Title: Lipase maturation factor (LMF1) in Chlorocebus sabaeus

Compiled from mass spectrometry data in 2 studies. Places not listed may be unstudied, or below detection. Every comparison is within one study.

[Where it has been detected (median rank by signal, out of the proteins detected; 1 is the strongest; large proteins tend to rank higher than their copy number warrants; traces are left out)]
  Vero E6 cells — rank 2200 of 4000 (1 study)
  Vero E6 cells (Chlorocebus sabaeus with Severe acute respiratory syndrome coronavirus 2) — rank 2700 of 4300 (1 study)
  COS-7 cells — rank 5000 of 7900 (1 study)